# Labeo rohita ROHU_030833, 14 kDa apolipo

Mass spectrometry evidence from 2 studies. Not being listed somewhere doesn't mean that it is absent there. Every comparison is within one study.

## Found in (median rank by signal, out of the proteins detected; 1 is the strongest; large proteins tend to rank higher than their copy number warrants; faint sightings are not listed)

kidney; #82 of 820 (1 study)
kidney (Labeo rohita with Edwardsiella tarda); #99 of 660 (1 study)
intestine; #320 of 2000 (1 study)